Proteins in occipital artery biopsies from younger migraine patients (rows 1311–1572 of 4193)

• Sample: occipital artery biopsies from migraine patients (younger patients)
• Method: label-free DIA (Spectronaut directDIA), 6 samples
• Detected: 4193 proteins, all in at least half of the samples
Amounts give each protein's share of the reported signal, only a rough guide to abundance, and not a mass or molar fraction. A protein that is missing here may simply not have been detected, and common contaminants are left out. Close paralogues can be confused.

rank	gene_name	protein	share (ppm)
1311	FGL2	Fibroleukin	35
1312	ATP1A3	Sodium/potassium-transporting ATPase subunit alpha-3	35
1313	TAPBP	Tapasin	35
1314	COX19	Cytochrome c oxidase assembly protein COX19	34
1315	KYAT3	Kynurenine--oxoglutarate transaminase 3	34
1316	DEFA1/DEFA3	Neutrophil defensin 1	34
1317	MRPL9	Large ribosomal subunit protein bL9m	34
1318	WARS2	Tryptophan--tRNA ligase, mitochondrial	34
1319	SMTN	Smoothelin	34
1320	FCER1G	High affinity immunoglobulin epsilon receptor subunit gamma	34
1321	MAPK1	Mitogen-activated protein kinase 1	34
1322	MRPS10	Small ribosomal subunit protein uS10m	34
1323	TGOLN2	Trans-Golgi network integral membrane protein 2	34
1324	KANK2	KN motif and ankyrin repeat domain-containing protein 2	34
1325	PRKCA	Protein kinase C alpha type	34
1326	PTGES2	Prostaglandin E synthase 2	34
1327	SND1	Staphylococcal nuclease domain-containing protein 1	34
1328	RPS2	Small ribosomal subunit protein uS5	34
1329	EIF3M	Eukaryotic translation initiation factor 3 subunit M	34
1330	TBRG4	FAST kinase domain-containing protein 4	34
1331	ITGA9	Integrin alpha-9	34
1332	TNS2	Tensin-2	34
1333	RDH13	Retinol dehydrogenase 13	34
1334	IKBIP	Inhibitor of nuclear factor kappa-B kinase-interacting protein	34
1335	NLN	Neurolysin, mitochondrial	34
1336	PLOD3	Multifunctional procollagen lysine hydroxylase and glycosyltransferase LH3	34
1337	PSMD2	26S proteasome non-ATPase regulatory subunit 2	33
1338	BASP1	Brain acid soluble protein 1	33
1339	C5	Complement C5	33
1340	EMC7	Endoplasmic reticulum membrane protein complex subunit 7	33
1341	APP	Amyloid-beta precursor protein	33
1342	PTBP1	Polypyrimidine tract-binding protein 1	33
1343	GPT2	Alanine aminotransferase 2	33
1344	PEF1	Peflin	33
1345	PRKG1	cGMP-dependent protein kinase 1	33
1346	PUS1	Pseudouridylate synthase 1 homolog	33
1347	LCLAT1	Lysocardiolipin acyltransferase 1	33
1348	IDE	Insulin-degrading enzyme	33
1349	EVA1B	Protein eva-1 homolog B	33
1350	MLYCD	Malonyl-CoA decarboxylase, mitochondrial	33
1351	TOR4A	Torsin-4A	33
1352	RAB13	Ras-related protein Rab-13	33
1353	NCS1	Neuronal calcium sensor 1	33
1354	TMEM35A	Novel acetylcholine receptor chaperone	33
1355	KIF5C	Kinesin heavy chain isoform 5C	33
1356	SORL1	Sortilin-related receptor	33
1357	NDUFAF3	NADH dehydrogenase [ubiquinone] 1 alpha subcomplex assembly factor 3	33
1358	MRPL17	Large ribosomal subunit protein bL17m	33
1359	HP1BP3	Heterochromatin protein 1-binding protein 3	32
1360	RPL10	Large ribosomal subunit protein uL16	32
1361	CLTA	Clathrin light chain A	32
1362	TNPO1	Transportin-1	32
1363	AXL	Tyrosine-protein kinase receptor UFO	32
1364	VTI1B	Vesicle transport through interaction with t-SNAREs homolog 1B	32
1365	DNAJB11	DnaJ homolog subfamily B member 11	32
1366	POLG2	DNA polymerase subunit gamma-2	32
1367	ACTN2	Alpha-actinin-2	32
1368	GP5	Platelet glycoprotein V	32
1369	MRPL47	Large ribosomal subunit protein uL29m	32
1370	SLC3A2	Amino acid transporter heavy chain SLC3A2	32
1371	PSMC5	26S proteasome regulatory subunit 8	32
1372	SURF4	Surfeit locus protein 4	32
1373	ATP6V1G1	V-type proton ATPase subunit G 1	32
1374	CSRP2	Cysteine and glycine-rich protein 2	32
1375	RDH14	Retinol dehydrogenase 14	32
1376	ERMP1	Endoplasmic reticulum metallopeptidase 1	32
1377	NTPCR	Cancer-related nucleoside-triphosphatase	32
1378	SLC16A3	Monocarboxylate transporter 4	32
1379	SDK1	Protein sidekick-1	32
1380	HSPA12A	Heat shock 70 kDa protein 12A	32
1381	SEC22B	Vesicle-trafficking protein SEC22b	32
1382	MRPL10	Large ribosomal subunit protein uL10m	32
1383	BLMH	Bleomycin hydrolase	32
1384	EIF2S1	Eukaryotic translation initiation factor 2 subunit 1	31
1385	FLII	Protein flightless-1 homolog	31
1386	TXNRD2	Thioredoxin reductase 2, mitochondrial	31
1387	SLC25A22	Mitochondrial glutamate carrier 1	31
1388	MICU2	Calcium uptake protein 2, mitochondrial	31
1389	ABI2	Abl interactor 2	31
1390	GALNT2	Polypeptide N-acetylgalactosaminyltransferase 2	31
1391	TM9SF2	Transmembrane 9 superfamily member 2	31
1392	ISYNA1	Inositol-3-phosphate synthase 1	31
1393	DNAJC3	DnaJ homolog subfamily C member 3	31
1394	IRAG1	Inositol 1,4,5-triphosphate receptor associated 1	31
1395	CAB39	Calcium-binding protein 39	31
1396	CKM	Creatine kinase M-type	31
1397	CHDH	Choline dehydrogenase, mitochondrial	31
1398	ARHGAP17	Rho GTPase-activating protein 17	31
1399	GPX4	Phospholipid hydroperoxide glutathione peroxidase GPX4	31
1400	PSMD12	26S proteasome non-ATPase regulatory subunit 12	31
1401	ARL2	ADP-ribosylation factor-like protein 2	31
1402	EIF3CL/EIF3C	Eukaryotic translation initiation factor 3 subunit C-like protein	31
1403	LCN2	Neutrophil gelatinase-associated lipocalin	31
1404	CTSA	Lysosomal protective protein	31
1405	SERPINF2	Alpha-2-antiplasmin	31
1406	HNRNPU	Heterogeneous nuclear ribonucleoprotein U	31
1407	EXOC7	Exocyst complex component 7	31
1408	MICU1	Calcium uptake protein 1, mitochondrial	31
1409	ELMOD2	ELMO domain-containing protein 2	31
1410	MRPS25	Small ribosomal subunit protein mS25	31
1411	CCT7	T-complex protein 1 subunit eta	31
1412	PYGL	Glycogen phosphorylase, liver form	31
1413	SNX3	Sorting nexin-3	31
1414	NCEH1	Neutral cholesterol ester hydrolase 1	31
1415	SERPINA3	Alpha-1-antichymotrypsin	31
1416	ARHGAP10	Rho GTPase-activating protein 10	31
1417	TIMM21	Mitochondrial import inner membrane translocase subunit Tim21	31
1418	APPL1	DCC-interacting protein 13-alpha	31
1419	PSMD11	26S proteasome non-ATPase regulatory subunit 11	31
1420	IPO7	Importin-7	31
1421	RPL11	Large ribosomal subunit protein uL5	31
1422	PCK2	Phosphoenolpyruvate carboxykinase [GTP], mitochondrial	31
1423	XRCC6	X-ray repair cross-complementing protein 6	31
1424	ALDH18A1	Delta-1-pyrroline-5-carboxylate synthase	31
1425	GRSF1	G-rich sequence factor 1	30
1426	DNAJC5	DnaJ homolog subfamily C member 5	30
1427	TPP2	Tripeptidyl-peptidase 2	30
1428	SULT1A1	Sulfotransferase 1A1	30
1429	COL4A1	Collagen alpha-1(IV) chain	30
1430	CD74	HLA class II histocompatibility antigen gamma chain	30
1431	EIF5A	Eukaryotic translation initiation factor 5A-1	30
1432	RAB6B	Ras-related protein Rab-6B	30
1433	NDUFAF7	Protein arginine methyltransferase NDUFAF7, mitochondrial	30
1434	KEL	Kell blood group glycoprotein	30
1435	POSTN	Periostin	30
1436	PPTC7	Protein phosphatase PTC7 homolog	30
1437	AP3B1	AP-3 complex subunit beta-1	30
1438	MIPEP	Mitochondrial intermediate peptidase	30
1439	SCAMP4	Secretory carrier-associated membrane protein 4	30
1440	PSMA4	Proteasome subunit alpha type-4	30
1441	SCO1	Protein SCO1 homolog, mitochondrial	30
1442	COL15A1	Collagen alpha-1(XV) chain	30
1443	SLC12A4	Solute carrier family 12 member 4	30
1444	MRPL55	Large ribosomal subunit protein mL55	30
1445	ACOT8	Acyl-coenzyme A thioesterase 8	30
1446	GPS1	COP9 signalosome complex subunit 1	30
1447	LYRM4	LYR motif-containing protein 4	30
1448	KIF2A	Kinesin-like protein KIF2A	30
1449	SCP2	Sterol carrier protein 2	30
1450	AKAP12	A-kinase anchor protein 12	30
1451	MRPL53	Large ribosomal subunit protein mL53	30
1452	COPS4	COP9 signalosome complex subunit 4	29
1453	DCAF1	DDB1- and CUL4-associated factor 1	29
1454	RTCB	RNA-splicing ligase RtcB homolog	29
1455	P4HA1	Prolyl 4-hydroxylase subunit alpha-1	29
1456	GBE1	1,4-alpha-glucan-branching enzyme	29
1457	SORBS2	Sorbin and SH3 domain-containing protein 2	29
1458	AMPD2	AMP deaminase 2	29
1459	NDUFB7	NADH dehydrogenase [ubiquinone] 1 beta subcomplex subunit 7	29
1460	SYNGR1	Synaptogyrin-1	29
1461	NAP1L1	Nucleosome assembly protein 1-like 1	29
1462	MRPL24	Large ribosomal subunit protein uL24m	29
1463	NUTF2	Nuclear transport factor 2	29
1464	ATL1	Atlastin-1	29
1465	MRPL16	Large ribosomal subunit protein uL16m	29
1466	CSK	Tyrosine-protein kinase CSK	29
1467	NAGA	Alpha-N-acetylgalactosaminidase	29
1468	MYH13	Myosin-13	29
1469	PRX	Periaxin	29
1470	HNRNPK	Heterogeneous nuclear ribonucleoprotein K	29
1471	MGAT1	Alpha-1,3-mannosyl-glycoprotein 2-beta-N-acetylglucosaminyltransferase	29
1472	VAT1	Synaptic vesicle membrane protein VAT-1 homolog	29
1473	CHST14	Carbohydrate sulfotransferase 14	29
1474	FUCA1	Tissue alpha-L-fucosidase	29
1475	PROS1	Vitamin K-dependent protein S	29
1476	UTRN	Utrophin	29
1477	SLK	STE20-like serine/threonine-protein kinase	29
1478	ENDOG	Endonuclease G, mitochondrial	29
1479	SLPI	Antileukoproteinase	29
1480	XPO7	Exportin-7	29
1481	DKK2	Dickkopf-related protein 2	28
1482	RPSA	Small ribosomal subunit protein uS2	28
1483	KDSR	3-ketodihydrosphingosine reductase	28
1484	LGALSL	Galectin-related protein	28
1485	ABI1	Abl interactor 1	28
1486	MTDH	Protein LYRIC	28
1487	TOM1L2	TOM1-like protein 2	28
1488	SPR	Sepiapterin reductase	28
1489	C1QTNF4	Complement C1q tumor necrosis factor-related protein 4	28
1490	NFIC	Nuclear factor 1 C-type	28
1491	GUCY1B1	Guanylate cyclase soluble subunit beta-1	28
1492	GLRX5	Glutaredoxin-related protein 5, mitochondrial	28
1493	EEF1B2	Elongation factor 1-beta	28
1494	PPP1CB	Serine/threonine-protein phosphatase PP1-beta catalytic subunit	28
1495	RAB23	Ras-related protein Rab-23	28
1496	ETF1	Eukaryotic peptide chain release factor subunit 1	28
1497	AARS2	Alanine--tRNA ligase, mitochondrial	28
1498	CYBB	NADPH oxidase 2	28
1499	P2RX1	P2X purinoceptor 1	28
1500	KNG1	Kininogen-1	28
1501	PCOLCE2	Procollagen C-endopeptidase enhancer 2	28
1502	ART4	Ecto-ADP-ribosyltransferase 4	28
1503	AARS1	Alanine--tRNA ligase, cytoplasmic	28
1504	ACYP2	Acylphosphatase-2	28
1505	D2HGDH	D-2-hydroxyglutarate dehydrogenase, mitochondrial	28
1506	NCALD	Neurocalcin-delta	28
1507	OTUB1	Ubiquitin thioesterase OTUB1	28
1508	ACSF2	Medium-chain acyl-CoA ligase ACSF2, mitochondrial	28
1509	PPP1R12B	Protein phosphatase 1 regulatory subunit 12B	27
1510	RPL18	Large ribosomal subunit protein eL18	27
1511	PRKAR2A	cAMP-dependent protein kinase type II-alpha regulatory subunit	27
1512	RCN3	Reticulocalbin-3	27
1513	MFSD10	Major facilitator superfamily domain-containing protein 10	27
1514	FAM210A	Protein FAM210A	27
1515	SPATA20	Spermatogenesis-associated protein 20	27
1516	PTCD3	Small ribosomal subunit protein mS39	27
1517	BTK	Tyrosine-protein kinase BTK	27
1518	MRPS18B	Small ribosomal subunit protein mS40	27
1519	SIAE	Sialate O-acetylesterase	27
1520	RAP1A	Ras-related protein Rap-1A	27
1521	AGO2	Protein argonaute-2	27
1522	MRPL37	Large ribosomal subunit protein mL37	27
1523	CDC37	Hsp90 co-chaperone Cdc37	27
1524	PLPBP	Pyridoxal phosphate homeostasis protein	27
1525	TICAM2/TMED7	TIR domain-containing adapter molecule 2	27
1526	LRPAP1	Alpha-2-macroglobulin receptor-associated protein	27
1527	USO1	General vesicular transport factor p115	27
1528	LPCAT3	Lysophospholipid acyltransferase 5	27
1529	FASTKD5	FAST kinase domain-containing protein 5, mitochondrial	27
1530	PDE5A	cGMP-specific 3',5'-cyclic phosphodiesterase	27
1531	MGLL	Monoglyceride lipase	27
1532	FKBP9	Peptidyl-prolyl cis-trans isomerase FKBP9	27
1533	A0A804HKE7	Microtubule-associated protein	27
1534	CUL2	Cullin-2	27
1535	LRBA	Lipopolysaccharide-responsive and beige-like anchor protein	27
1536	NME4	Nucleoside diphosphate kinase, mitochondrial	27
1537	PITPNB	Phosphatidylinositol transfer protein beta isoform	27
1538	MRPS35	Small ribosomal subunit protein mS35	27
1539	TUBA8	Tubulin alpha chain	27
1540	MRC2	C-type mannose receptor 2	26
1541	TMEM160	Transmembrane protein 160	26
1542	PRPSAP2	Phosphoribosyl pyrophosphate synthase-associated protein 2	26
1543	EPHX2	Bifunctional epoxide hydrolase 2	26
1544	NUCB2	Nucleobindin-2	26
1545	DECR2	Peroxisomal 2,4-dienoyl-CoA reductase [(3E)-enoyl-CoA-producing]	26
1546	MRPL19	Large ribosomal subunit protein bL19m	26
1547	NHLRC2	NHL repeat-containing protein 2	26
1548	NPM1	Nucleophosmin	26
1549	EFR3A	Protein EFR3 homolog A	26
1550	VPS25	Vacuolar protein-sorting-associated protein 25	26
1551	CHID1	Chitinase domain-containing protein 1	26
1552	UBE2L3	Ubiquitin-conjugating enzyme E2 L3	26
1553	SMIM12	Small integral membrane protein 12	26
1554	FARP1	FERM, ARHGEF and pleckstrin domain-containing protein 1	26
1555	IST1	IST1 homolog	26
1556	TSPAN14	Tetraspanin-14	26
1557	PPOX	Protoporphyrinogen oxidase	26
1558	TMEM167A	Protein kish-A	26
1559	PSMD8	26S proteasome non-ATPase regulatory subunit 8	26
1560	PSMB9	Proteasome subunit beta type-9	26
1561	DARS1	Aspartate--tRNA ligase, cytoplasmic	26
1562	JAM2	Junctional adhesion molecule B	26
1563	ME3	NADP-dependent malic enzyme, mitochondrial	26
1564	AGT	Angiotensinogen	26
1565	GSS	Glutathione synthetase	26
1566	DNAJA2	DnaJ homolog subfamily A member 2	26
1567	TMEM68	DGAT1/2-independent enzyme synthesizing storage lipids	26
1568	TOMM40	Mitochondrial import receptor subunit TOM40 homolog	25
1569	ARSA	Arylsulfatase A	25
1570	CTNNA1	Catenin alpha-1	25
1571	TIMM10	Mitochondrial import inner membrane translocase subunit Tim10	25
1572	SEPTIN6	Septin-6	25